EIF3F (Eukaryotic translation initiation factor 3 subunit F), Canis lupus [F1PU02]

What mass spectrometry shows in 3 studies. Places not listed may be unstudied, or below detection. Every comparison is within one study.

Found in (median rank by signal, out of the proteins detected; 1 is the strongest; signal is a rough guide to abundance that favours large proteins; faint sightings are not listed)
MDCK cells (Canis lupus familiaris with Influenza A virus) [rank 360 of 1300 (1 study)]
endothelial colony-forming cells [rank 840 of 7200 (1 study)]
SI-6 cells (Canis lupus familiaris with Influenza A virus) [rank 360 of 1300 (1 study)]
mammary tumor [rank 650 of 2000 (1 study)]